Frmd4a FERM domain-containing protein 4A isoform X3, Mesocricetus auratus

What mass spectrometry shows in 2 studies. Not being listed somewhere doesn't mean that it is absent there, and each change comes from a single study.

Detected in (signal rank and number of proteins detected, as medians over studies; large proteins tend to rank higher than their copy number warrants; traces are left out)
  inferior colliculus  #1300 of 5000 (1 study)
  BHK-21 cells  #3100 of 7000 (1 study)

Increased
  4 °C cold exposure vs 37 °C, in hamster BHK-21 fibroblast cells: 1.3x (n=4)